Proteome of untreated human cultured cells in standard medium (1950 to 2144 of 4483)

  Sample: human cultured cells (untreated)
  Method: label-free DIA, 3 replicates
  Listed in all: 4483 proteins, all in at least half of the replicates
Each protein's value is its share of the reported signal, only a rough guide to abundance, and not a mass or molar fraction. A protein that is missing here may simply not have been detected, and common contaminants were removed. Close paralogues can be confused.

  MGME1 | 84 ppm
  ALG1 | 84 ppm
  TMOD3 | 84 ppm
  NFS1 | 84 ppm
  PLBD2 | 84 ppm
  LRWD1 | 84 ppm
  GTF2F1 | 83 ppm
  HEATR3 | 83 ppm
  HMGCS1 | 83 ppm
  FOXRED1 | 83 ppm
  DBN1 | 83 ppm
  GTF3C5 | 83 ppm
  NLN | 83 ppm
  FANCI | 83 ppm
  NDUFA5 | 83 ppm
  AHNAK | 83 ppm
  MED23 | 83 ppm
  CHLSN | 83 ppm
  DTNA | 83 ppm
  ASF1B | 83 ppm
  SCAMP3 | 83 ppm
  PRPSAP1 | 83 ppm
  TELO2 | 82 ppm
  PELO | 82 ppm
  TIGAR | 82 ppm
  CSNK1A1 | 82 ppm
  MRPL46 | 82 ppm
  ARIH1 | 82 ppm
  NUP62 | 82 ppm
  SMAP | 82 ppm
  PPP6R3 | 82 ppm
  EXOSC7 | 82 ppm
  ATP2B1 | 82 ppm
  NDUFA12 | 82 ppm
  EIF4EBP1 | 82 ppm
  HGH1 | 82 ppm
  RBM42 | 82 ppm
  PLPBP | 82 ppm
  LSM2 | 82 ppm
  ASS1 | 82 ppm
  OXA1L | 82 ppm
  CHD8 | 82 ppm
  MRE11 | 81 ppm
  UBA5 | 81 ppm
  CASP3 | 81 ppm
  MRPS10 | 81 ppm
  TMX3 | 81 ppm
  G3BP2 | 81 ppm
  LMNA | 81 ppm
  HSBP1 | 81 ppm
  TFB1M | 81 ppm
  BCAT1 | 81 ppm
  NUP50 | 81 ppm
  CHID1 | 81 ppm
  PPP6R2 | 81 ppm
  STAMBP | 81 ppm
  CHCHD3 | 81 ppm
  UBA3 | 81 ppm
  PUM1 | 80 ppm
  GSR | 80 ppm
  LACTB2 | 80 ppm
  TMA16 | 80 ppm
  HYPK | 80 ppm
  SP1 | 80 ppm
  ILK | 80 ppm
  ACOX1 | 80 ppm
  ROCK2 | 80 ppm
  SARS2 | 80 ppm
  GLMN | 80 ppm
  DNAJC19 | 80 ppm
  MAPK14 | 80 ppm
  DPCD | 80 ppm
  SCO2 | 80 ppm
  LIPA | 80 ppm
  IDI1 | 80 ppm
  MRPL3 | 79 ppm
  ALDH6A1 | 79 ppm
  PELP1 | 79 ppm
  CERS2 | 79 ppm
  HLTF | 79 ppm
  GTPBP1 | 79 ppm
  MASTL | 79 ppm
  PRPF38B | 79 ppm
  PPP1R8 | 79 ppm
  EEF1A2 | 79 ppm
  RDH14 | 79 ppm
  SNTB2 | 79 ppm
  YME1L1 | 79 ppm
  SNAPIN | 79 ppm
  GMPPA | 79 ppm
  PWP1 | 79 ppm
  MFN1 | 79 ppm
  CBX3 | 79 ppm
  RPE | 79 ppm
  CTR9 | 78 ppm
  TBC1D15 | 78 ppm
  NDUFC2 | 78 ppm
  PICALM | 78 ppm
  RNASEH2C | 78 ppm
  MMUT | 78 ppm
  CWC15 | 78 ppm
  GLUL | 78 ppm
  NME3 | 78 ppm
  SNX4 | 78 ppm
  RELA | 78 ppm
  TRIM33 | 78 ppm
  CBFB | 78 ppm
  CDK11B | 78 ppm
  IBA57 | 78 ppm
  AKT1S1 | 78 ppm
  M6PR | 78 ppm
  OSGEP | 77 ppm
  MARCHF5 | 77 ppm
  POLR3D | 77 ppm
  MRPL35 | 77 ppm
  PYM1 | 77 ppm
  SRPK1 | 77 ppm
  PDHX | 77 ppm
  SCPEP1 | 77 ppm
  MPC2 | 77 ppm
  SUMF2 | 77 ppm
  PSMG2 | 77 ppm
  RNF126 | 77 ppm
  COA6 | 77 ppm
  CDC42EP1 | 77 ppm
  CIP2A | 77 ppm
  ATP6V0D1 | 77 ppm
  ZNF703 | 77 ppm
  HLA-B | 76 ppm
  REXO2 | 76 ppm
  TKFC | 76 ppm
  DCPS | 76 ppm
  WDR12 | 76 ppm
  AAAS | 76 ppm
  IMPA1 | 76 ppm
  MRPL14 | 76 ppm
  POLR3A | 76 ppm
  POLR3K | 76 ppm
  NPC2 | 76 ppm
  RPS6KA3 | 76 ppm
  PRPS2 | 75 ppm
  COQ8A | 75 ppm
  TSPO | 75 ppm
  KLC2 | 75 ppm
  SUPT6H | 75 ppm
  STK24 | 75 ppm
  DDX23 | 75 ppm
  PM20D2 | 75 ppm
  PNO1 | 75 ppm
  PTPRF | 75 ppm
  MAGEB2 | 75 ppm
  CIAO1 | 75 ppm
  TMEM205 | 75 ppm
  GPX1 | 75 ppm
  ANKLE2 | 74 ppm
  PLEC | 74 ppm
  NUDT16L1 | 74 ppm
  SUPT4H1 | 74 ppm
  MRPL2 | 74 ppm
  PACS1 | 74 ppm
  METTL16 | 74 ppm
  ALKBH5 | 74 ppm
  THNSL1 | 74 ppm
  ARPC5L | 74 ppm
  LPCAT1 | 74 ppm
  AAGAB | 74 ppm
  TM9SF4 | 74 ppm
  POLR1D | 74 ppm
  EHD4 | 74 ppm
  CUL4A | 74 ppm
  BDH2 | 74 ppm
  ATP6V1E1 | 74 ppm
  MYH14 | 74 ppm
  PPM1A | 74 ppm
  OPA1 | 74 ppm
  PDCD2L | 74 ppm
  ATP6V1C1 | 73 ppm
  PREB | 73 ppm
  SLC7A6 | 73 ppm
  MTCH1 | 73 ppm
  SNX27 | 73 ppm
  NHP2 | 73 ppm
  ME1 | 73 ppm
  RBM14 | 73 ppm
  RAB4A | 73 ppm
  GNL1 | 73 ppm
  THTPA | 73 ppm
  CNOT9 | 73 ppm
  MORF4L2 | 73 ppm
  NLE1 | 73 ppm
  DPYSL3 | 73 ppm
  CTSC | 73 ppm
  FOXK1 | 73 ppm
  CFAP36 | 73 ppm
  SRC | 73 ppm